## Dmel\CG11883, Uncharacterized protein, isoform C in Drosophila melanogaster [A8DY95]

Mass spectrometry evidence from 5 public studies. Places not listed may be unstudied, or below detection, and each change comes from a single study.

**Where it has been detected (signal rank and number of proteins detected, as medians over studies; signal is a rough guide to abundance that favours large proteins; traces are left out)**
  S2R+ cells; no. 1400 of 4200 (1 study)
  head; no. 1600 of 5100 (2 studies)
  larva; no. 3300 of 5000 (1 study)
  prepupa; no. 4500 of 6900 (1 study)

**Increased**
  salm knockdown vs wild type [indirect flight muscles of adult Drosophila melanogaster]: 1.4-fold (n=2)